Title: Akkermansia muciniphila Amuc_1583 – Prepilin-type N-terminal cleavage/methylation domain-containing protein [B2ULL6]

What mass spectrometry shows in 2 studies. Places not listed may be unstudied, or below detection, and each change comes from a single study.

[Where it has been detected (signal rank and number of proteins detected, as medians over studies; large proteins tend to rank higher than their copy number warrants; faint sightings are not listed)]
  cultured cells | rank 840 of 1500 (1 study)
  feces (Mus musculus with Bacteroides caecimuris with Akkermansia muciniphila) | rank 2200 of 3900 (1 study)

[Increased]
  added Akkermansia muciniphila vs Bacteroides caecimuris alone, in control mice [feces of gnotobiotic mice colonized with Bacteroides caecimuris]: quantified only in wild type, +Akkermansia (n=6)
  added Akkermansia muciniphila vs Bacteroides caecimuris alone, in Hsp60-deleted mice [feces of gnotobiotic mice colonized with Bacteroides caecimuris]: quantified only in Hsp60 deletion, +Akkermansia (n=6)